## Schizosaccharomyces pombe SPAC16A10.02 – Putative RNA polymerase II transcriptional coactivator

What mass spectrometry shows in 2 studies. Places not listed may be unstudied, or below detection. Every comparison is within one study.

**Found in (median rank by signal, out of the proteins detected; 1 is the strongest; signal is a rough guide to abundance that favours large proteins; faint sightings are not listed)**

* cultured cells  no. 2200 of 3600 (1 study)

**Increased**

* phosphate-free medium for 12 h vs before starvation, in Schizosaccharomyces pombe whole-cell lysates: 1.4x
* phosphate-free medium for 24 h vs before starvation, in Schizosaccharomyces pombe whole-cell lysates: 1.7x